# Plasmodium falciparum PF3D7_0316800 – 40S ribosomal protein S15A, putative

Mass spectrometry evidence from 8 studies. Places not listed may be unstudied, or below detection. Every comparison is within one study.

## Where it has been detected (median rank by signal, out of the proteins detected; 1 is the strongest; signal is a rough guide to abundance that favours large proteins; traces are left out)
gametocytes; no. 62 of 4300 (1 study)
asexual blood stage (Plasmodium falciparum with Homo sapiens); no. 100 of 5900 (1 study)
cultured cells; no. 110 of 3500 (3 studies, 19 to 160)
stage V gametocytes; no. 120 of 2300 (1 study)
cultured cells (Plasmodium falciparum with Homo sapiens); no. 240 of 2500 (1 study)

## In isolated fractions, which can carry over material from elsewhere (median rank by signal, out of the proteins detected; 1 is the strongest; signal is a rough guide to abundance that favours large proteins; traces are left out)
gametocytes, 45-60% sucrose fraction; no. 260 of 1700 (1 study)
gametocytes, 25-35% sucrose fraction; no. 320 of 1600 (1 study)
gametocytes, 35-45% sucrose fraction; no. 350 of 1700 (1 study)

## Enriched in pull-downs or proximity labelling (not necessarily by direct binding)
probe pull-downs from saponin-freed Plasmodium falciparum 3D7 blood-stage parasites; probe 1590 pull-down vs DMSO control: 2.5x (n=3)
probe pull-downs from saponin-freed Plasmodium falciparum 3D7 blood-stage parasites; probe 1591 pull-down vs DMSO control: 2.7x (n=3)